**RCC2 (Regulator of chromosome condensation 2), Gallus gallus**

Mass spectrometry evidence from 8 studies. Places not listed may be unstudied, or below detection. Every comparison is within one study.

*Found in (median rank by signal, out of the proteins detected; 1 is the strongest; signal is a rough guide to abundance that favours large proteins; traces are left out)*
- bursa of Fabricius (Gallus gallus with Reticuloendotheliosis virus): #420 of 5600 (1 study)
- chondrogenic micromass culture: #700 of 5900 (1 study)
- midbrain: #750 of 5800 (1 study)
- liver: #1100 of 5300 (1 study)
- DT40 cells: #1100 of 5100 (2 studies, 580 to 1700)
- brain: #1300 of 6300 (1 study)

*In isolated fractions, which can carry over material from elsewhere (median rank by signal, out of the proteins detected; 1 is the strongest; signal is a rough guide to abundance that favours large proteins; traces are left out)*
- DT40 cells, chromatin: #260 of 4200 (1 study)

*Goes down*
- chondrogenic micromass cultures from chicken embryonic limb bud chondroprogenitor cells; day 15 vs day 1 of chondrogenic culture: 2.5× (n=3)

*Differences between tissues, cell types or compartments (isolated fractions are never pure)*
- Gallus gallus embryo cells; migrasomes (collagen) vs cell body: 1.7× lower (n=3)
- Gallus gallus embryo cells; migrasomes (trypsin) vs cell body: 2× lower (n=2)